Title: ZC3H7A Uncharacterized protein, Gallus gallus

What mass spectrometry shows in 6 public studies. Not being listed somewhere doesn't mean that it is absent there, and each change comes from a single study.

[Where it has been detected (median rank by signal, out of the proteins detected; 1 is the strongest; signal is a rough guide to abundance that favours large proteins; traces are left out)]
- chondrogenic micromass culture: #940 of 5900 (1 study)
- bursa of Fabricius (Gallus gallus with Reticuloendotheliosis virus): #1700 of 5600 (1 study)
- DT40 cells: #2900 of 5100 (2 studies, 2300 to 3600)
- brain: #3400 of 6300 (1 study)
- midbrain: #3700 of 5800 (1 study)

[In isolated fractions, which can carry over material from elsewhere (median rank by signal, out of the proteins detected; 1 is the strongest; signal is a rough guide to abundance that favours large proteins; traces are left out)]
- DT40 cells, chromatin: #1100 of 4200 (1 study)

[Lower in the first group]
- day 15 vs day 1 of chondrogenic culture, in chondrogenic micromass cultures from chicken embryonic limb bud chondroprogenitor cells: 2.1× (n=3)